**Homo sapiens MIT domain-containing protein 1 (MITD1) [Q8WV92]**

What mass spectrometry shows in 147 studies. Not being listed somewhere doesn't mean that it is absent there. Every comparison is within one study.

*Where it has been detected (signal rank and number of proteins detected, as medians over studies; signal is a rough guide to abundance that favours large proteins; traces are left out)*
CD8+ CAR-T cells  no. 1400 of 6400 (1 study)
OV81.2 cells  no. 1900 of 7200 (1 study)
urine  no. 1000 of 1500 (3 studies, 570 to 1400)
OV231 cells  no. 2700 of 7200 (1 study)
PEO1 cells  no. 2600 of 6300 (1 study)
lymphoma cell lines  no. 3300 of 9100 (1 study)
MFM223 and MDA-MB-231 cells  no. 3000 of 6900 (1 study)
Flp-In 293 cells  no. 3400 of 7700 (1 study)
JeKo-1 cells  no. 3000 of 5500 (1 study)
UM-UC-3 cells  no. 2900 of 5200 (1 study)
Hs 578T cells  no. 3100 of 5500 (1 study)
SW480 cells  no. 3700 of 7700 (4 studies, 3200 to 4800)
HL-60 cells  no. 3200 of 5500 (4 studies, 1800 to 3700)
CD4+ T cells  no. 3800 of 7700 (2 studies, 3600 to 3900)
OVCAR-3 cells  no. 4000 of 8700 (2 studies, 2700 to 5300)
HEK293 Flp-In cells  no. 4000 of 8400 (1 study)
LM3 cells  no. 3200 of 5300 (1 study)
NB4 cells  no. 3400 of 6000 (1 study)
QBI-293 cells  no. 3700 of 7000 (1 study)
PLB-985 cells  no. 3500 of 5900 (1 study)
RC-K8 cells  no. 4100 of 7800 (1 study)
U-937 cells  no. 3500 of 5800 (1 study)
HMy2.C1R cells  no. 4100 of 7700 (1 study)
MDA-MB-231 cells  no. 4500 of 8500 (6 studies, 3800 to 5800)
SNU-C5 cells (Homo sapiens with Escherichia coli)  no. 4700 of 9100 (1 study)
MV4-11 cells  no. 4500 of 8400 (2 studies, 3700 to 5400)
HT-29 cells  no. 4700 of 9100 (3 studies, 2100 to 5200)
SNU-C5 cells  no. 4400 of 8000 (1 study)
HAP1 cells  no. 4500 of 8100 (4 studies, 2500 to 5000)
AML cells  no. 3700 of 5700 (1 study)
SUM159PT cells  no. 4000 of 6400 (1 study)
Jurkat cells  no. 4500 of 8000 (4 studies, 3700 to 5000)
GAMG cells  no. 4200 of 7000 (2 studies, 3900 to 4500)
KM12C cells  no. 4200 of 6800 (1 study)
T cells  no. 3700 of 5400 (1 study)
MOLM-13 cells  no. 4100 of 6600 (2 studies, 2200 to 6100)
HEK293 cells  no. 4600 of 8200 (3 studies, 3500 to 5300)
HUVEC  no. 4600 of 7900 (2 studies, 3900 to 5200)
SD-1 cells  no. 3900 of 5700 (1 study)
Ramos cells  no. 4300 of 6700 (2 studies, 4000 to 4600)
MOLT-4 cells  no. 4100 of 6100 (1 study)
DLD-1 cells  no. 5000 of 9300 (2 studies, 3800 to 6300)
SW620 cells  no. 4400 of 7000 (2 studies, 4100 to 4700)
Ishikawa cells  no. 4400 of 6800 (1 study)
A2780 cells  no. 4500 of 7300 (1 study)
BLM cells  no. 4700 of 7700 (1 study)
MM.1S cells  no. 4400 of 7000 (3 studies, 3600 to 4700)
PANC-1 cells  no. 4900 of 8600 (1 study)
MDA-MB-468 cells  no. 5600 of 11000 (1 study)
proximal tubular epithelial cells  no. 4300 of 6400 (1 study)
induced pluripotent stem cells  no. 4900 of 8000 (5 studies, 3900 to 6000)
LS180 cells  no. 5700 of 11000 (1 study)
TEX cells  no. 4600 of 6800 (1 study)
KM12SM cells  no. 4500 of 6700 (1 study)
iPSC-derived cardiomyocytes  no. 5200 of 8600 (2 studies, 3400 to 6900)
K562 cells  no. 4900 of 7700 (5 studies, 1800 to 5400)
A549 cells  no. 5000 of 8100 (6 studies, 4300 to 5600)
A549 cells (Homo sapiens with Influenza A virus)  no. 5300 of 8800 (2 studies, 5000 to 5500)
patient-derived tumoroids  no. 4600 of 6600 (1 study)
TIG-3 cells  no. 4600 of 6700 (1 study)
MD55A3 cells  no. 4900 of 7700 (1 study)
embryonic stem cells  no. 5200 of 8400 (2 studies, 4700 to 5600)
OPM-2 cells  no. 5100 of 8100 (1 study)
Huh7 cells (Homo sapiens with MERS coronavirus)  no. 4700 of 6900 (1 study)
SU.86.86 cells  no. 5100 of 7900 (1 study)
SH-SY5Y cells  no. 5500 of 9400 (3 studies, 4800 to 6400)
HaCaT cells  no. 5400 of 9000 (2 studies, 4900 to 5900)
SK-MEL-147 cells  no. 5100 of 8000 (1 study)
HEK293T cells  no. 5100 of 8100 (7 studies, 4200 to 6900)
SK-N-BE(2) cells  no. 5000 of 7600 (1 study)
NALM-6 cells  no. 5200 of 8100 (1 study)
N/TERT-1 keratinocytes  no. 4800 of 6900 (1 study)
BT-549 cells  no. 5000 of 7500 (1 study)
microglia  no. 5000 of 7200 (1 study)
293T cells  no. 5100 of 7600 (1 study)
A431 cells  no. 5200 of 7900 (1 study)
KBM-7 cells  no. 5100 of 7500 (1 study)
293T cells (Homo sapiens with Severe acute respiratory syndrome coronavirus 2)  no. 5200 of 7600 (1 study)
cultured cancer cells  no. 5500 of 8300 (1 study)
Huh7 cells  no. 5500 of 8200 (5 studies, 4300 to 6400)
D283 Med cells  no. 6200 of 9600 (1 study)
HepG2 cells  no. 6000 of 8900 (2 studies, 5500 to 6600)
kidney tubular epithelial cells  no. 6200 of 9200 (1 study)
1321N1 cells  no. 6800 of 11000 (1 study)

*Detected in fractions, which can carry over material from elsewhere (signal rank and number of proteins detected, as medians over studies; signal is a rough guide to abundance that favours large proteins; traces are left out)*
OMM2.5 cells, extracellular vesicles  no. 12 of 1600 (1 study)
COLO 205 cells, extracellular vesicles  no. 140 of 2100 (1 study)
HUVEC, extracellular vesicles (Homo sapiens with Zika virus)  no. 82 of 660 (1 study)
LoVo cells, extracellular vesicles  no. 220 of 2000 (1 study)
MCF10A cells, extracellular vesicles  no. 180 of 1000 (1 study)
HT-29 cells, extracellular vesicles  no. 280 of 2300 (1 study)
MT-2 cells, extracellular vesicles (Homo sapiens with human T-lymphotropic virus 1)  no. 140 of 570 (1 study)
HEK293T cells, extracellular vesicles  no. 320 of 2100 (3 studies, 300 to 330)
amniotic fluid, extracellular vesicles  no. 450 of 3400 (3 studies, 450 to 950)
ARPE-19 cells, extracellular vesicles  no. 330 of 1700 (1 study)
SW480 cells, extracellular vesicles  no. 420 of 2000 (1 study)
MDA-MB-231 cells, extracellular vesicles  no. 440 of 1800 (2 studies, 330 to 550)
LAPC-4 cells, extracellular vesicles  no. 850 of 5600 (1 study)
SW480 cells, culture medium  no. 900 of 5100 (1 study)
A549 cells, late endosomes (Homo sapiens with Influenza A virus)  no. 1600 of 7200 (1 study)

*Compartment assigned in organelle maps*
cytosol, including cytoskeleton (UniProt gives late endosome membrane and midbody)  HCC827 cells, NCI-H322 cells
cytosol (UniProt gives late endosome membrane and midbody)  NCI-H727 cells

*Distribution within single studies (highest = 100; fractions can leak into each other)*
MDA-MB-468 cells 100, BT-549 cells 86, MDA-MB-231 cells 73, HCC1937 cells 70, down to HCC2157 cells 30
fractions of MDA-MB-231 cells: small extracellular vesicles 100, large extracellular vesicles 41, blebbisomes 16, motile vesicles 12

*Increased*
primary B cells isolated from human peripheral blood and cultured | EBV infection (4 days) vs uninfected | 1.6-fold (n=3)
primary B cells isolated from human peripheral blood and cultured | EBV infection (7 days) vs uninfected | 1.5-fold (n=3)
human HEK293T cells | MG132 vs DMSO in cysteine-free medium | quantified only in MG132 cys-free (n=4)
human induced pluripotent stem cells 201B7 vs human dermal fibroblasts HDF1388 in culture | iPSC 201B7 vs parental dermal fibroblasts | quantified only in iPSC (n=3)
lysosomes isolated by Lyso-IP from human K562 CRISPRi cells (total lysosomal extract) | MYLIP knockdown vs non-targeting control | 2.5-fold (n=3)
human NCI-H1944 lung adenocarcinoma cells | IFN-γ (24 h) vs no IFN-γ, both with negative control siRNA | 1.7-fold (n=3)
human NCI-H1944 lung adenocarcinoma cells | IFN-γ (48 h) vs no IFN-γ, both with negative control siRNA | 2-fold (n=3)
human NCI-H1944 lung adenocarcinoma cells | IFN-γ (48 h) vs no IFN-γ, both with PTP4A1 siRNA | 1.3-fold (n=3)
human SNU-C5 colorectal cancer cells | IFNγ priming vs no priming, both infected with EPEC-0 for 2 h | 1.3-fold (n=2)
human SNU-C5 colorectal cancer cells | IFNγ priming vs no priming, both infected with EPEC-1 for 2 h | 1.3-fold (n=2)
PMA-differentiated human THP-1 macrophages | MVA infection (12 h) vs mock-infected (12 h) | 1.7-fold (n=2)
PMA-differentiated human THP-1 macrophages | MVA infection with cytosine arabinoside (12 h) vs mock-infected (12 h) | 1.8-fold (n=2)
human naive pluripotent stem cells differentiated in 2D culture toward trophectoderm | 2% DMSO vs N2B27 medium without DMSO | 2.4-fold
human U937 promonocytic cells | DON vs untreated | 1.3-fold (n=3)

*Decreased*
human GSC456 glioblastoma stem cells | YRDC knockdown vs control knockdown, both in high threonine medium | 1.4-fold (n=4)
human HCT-116 colon cancer cells | CB039 (24 h) vs DMSO | 2.1-fold (n=4)
human HCT-116 colon cancer cells | CB093 (24 h) vs DMSO | 1.8-fold (n=4)
human HEK293 cells | FLAG-UPF3A overexpression vs wild type | quantified only in wild type (n=4)
human HEK293T cells | chronic heat stress 39 °C for 1 day vs 37 °C, wild type | 1.9-fold (n=3)
human HEK293T cells | DMAC1 knockout vs wild type | 1.5-fold (n=3)
human HT-29 colorectal adenocarcinoma cells | 25 µM mitragynine (24 h) vs DMSO vehicle | 1.5-fold (n=5)
human hiPSC-derived Ngn2-induced neurons vs human hiPSCs | Ngn2-induced neurons (18 days) vs hiPSCs | 19-fold (n=2)
H9 human embryonic stem cells differentiating into induced neurons by NGN2 induction | day 10 vs day 0 of neuronal differentiation | 1.4-fold (n=2)
H9 human embryonic stem cells differentiating into induced neurons by NGN2 induction | day 12 vs day 0 of neuronal differentiation | 1.8-fold (n=2)
human iPSC-derived cells carrying doxycycline-inducible NGN2, cultured feeder-free | day 7 of neuronal induction vs undifferentiated iPSCs | 3.2-fold (n=3)
human iPSC-derived cells carrying doxycycline-inducible NGN2, cultured feeder-free | day 14 of neuronal induction vs undifferentiated iPSCs | 1.9-fold (n=3)
human iPSC-derived cardiomyocytes | day 60 vs day 5 of maturation, wild type | quantified only in WT day 5 (n=3)
human induced pluripotent stem cells differentiated into keratinocytes in culture | day 17 of differentiation vs day 0 | 1.5-fold (n=5)
human KOLF2.1J iPSCs differentiated into neurons in culture | day 7 of neuronal differentiation vs undifferentiated iPSCs | 4.3-fold (n=5)
human KOLF2.1J iPSCs differentiated into neurons in culture | day 10 of neuronal differentiation vs undifferentiated iPSCs | 4.1-fold (n=5)
human KOLF2.1J iPSCs differentiated into neurons in culture | day 21 of neuronal differentiation vs undifferentiated iPSCs | 8-fold (n=5)
human KOLF2.1J iPSCs differentiated into neurons in culture | day 28 of neuronal differentiation vs undifferentiated iPSCs | quantified only in day 0 (n=5)
human Ff-I01 iPSCs differentiated into hepatocyte-like cells in 2D culture | day 11 of differentiation vs day 0 iPSCs | 1.8-fold (n=3)
human Ff-I01 iPSCs differentiated into hepatocyte-like cells in 2D culture | day 13 of differentiation vs day 0 iPSCs | 2.2-fold (n=3)
human Ff-I01 iPSCs differentiated into hepatocyte-like cells in 2D culture | day 17 of differentiation vs day 0 iPSCs | 3.1-fold (n=2)
human Ff-I01 iPSCs differentiated into hepatocyte-like cells in 2D culture | day 21 of differentiation vs day 0 iPSCs | 3.7-fold (n=3)
human MDA-MB-231 breast cancer cells | palbociclib (7 days) vs DMSO, in serum-containing medium | 1.5-fold (n=2)
human MDA-MB-231 breast cancer cells | palbociclib (7 days) vs DMSO, serum-free medium for the last 24 h | 1.4-fold (n=3)
extracellular vesicles secreted by human MOLM-14 acute myeloid leukemia cells | 100 nM crenolanib vs DMSO control | 2.2-fold (n=3)
extracellular vesicles secreted by human MOLM-14 acute myeloid leukemia cells | 10 nM crenolanib plus 50 nM HPI-1 vs DMSO control | 1.7-fold (n=3)
human PSN1 pancreatic cancer cells | JNJ-64619178 plus indisulam (96 h) vs DMSO | 1.6-fold (n=8)
human SH-SY5Y neuroblastoma cells | differentiated vs undifferentiated, wild type | quantified only in Undiff WT (n=3)
in vitro stimulated primary human T cells | chronic vs acute stimulation at day 6 | 3.5-fold (n=3)
in vitro stimulated primary human T cells | chronic vs acute stimulation at day 8 | 2.5-fold (n=3)
PMA-differentiated human THP-1 macrophages vs human THP-1 cells | PMA-differentiated M0 macrophages vs undifferentiated THP-1 monocytes | 1.6-fold (n=3)

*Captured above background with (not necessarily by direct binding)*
Virotrap particles released from human HEK293T cells | GAG-BCAP pull-down vs GAG-eDHFR control | 5.7-fold (n=3)
anti-FLAG Virotrap particle pull-downs from human HEK293T cells | mature ISG15 bait vs eDHFR bait, both with interferon-α for 24 h | 3.6-fold (n=4)
anti-FLAG Virotrap particle pull-downs from human HEK293T cells | non-conjugatable ISG15 bait vs eDHFR bait, both with interferon-α for 24 h | 3.2-fold (n=4)
anti-FLAG Virotrap particle pull-downs from human HEK293T cells | ISG15 precursor bait vs eDHFR bait, both with interferon-α for 24 h | 3.3-fold (n=4)
anti-FLAG pull-downs of virus-like particles from the medium of human HEK293T cells | Gag-SspH2 pull-down vs Gag-eDHFR control | 2.6-fold (n=2)

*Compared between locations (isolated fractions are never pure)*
Homo sapiens A549 cells | late vs early endosomes, infected without amphotericin B | 2.4-fold higher (n=3)
Homo sapiens cardiac progenitor cells extracellular vesicles | P2 subpopulation vs unfractionated bulk sEVs | 2.3-fold higher (n=4)
small extracellular vesicles from human cardiac progenitor cell cultures, SEC-separated | P3 vs P2 subpopulation | quantified only in P2 middle (n=4)
conditioned medium of human DiFi colorectal cancer cells | exomeres vs extracellular vesicle pellet, 2D culture | quantified only in EV pellet 2D (n=3)
conditioned medium of human DiFi colorectal cancer cells | supermeres vs extracellular vesicle pellet, 2D culture | quantified only in EV pellet 2D (n=3)
conditioned medium of human DiFi colorectal cancer cells grown in a 3D hollow-fiber bioreactor | heavy EVs vs small EVs | 7.4-fold lower (n=4)
conditioned medium of human DiFi colorectal cancer cells grown in a 3D hollow-fiber bioreactor | non-vesicular fraction vs small EVs | quantified only in Small EVs (n=4)
Homo sapiens | HepG2 cells vs PH5CH hepatocytes | 2.2-fold lower (n=3)
extracellular vesicles from conditioned medium of human Jurkat cells | 100,000 g pellet vs 10,000 g pellet | 3.3-fold higher (n=3)
extracellular vesicles from human MDA-MB-231 breast cancer cells | MoVes vs small EVs | 7.8-fold lower (n=3)
human neural stem cells | nucleus vs whole cell input | 1.5-fold higher (n=4)
human neural stem cells | nucleus vs cytosol | 1.9-fold higher (n=4)
human SW480 colorectal cancer cells | small extracellular vesicles vs cell lysate | quantified only in SW480 sEV (n=3)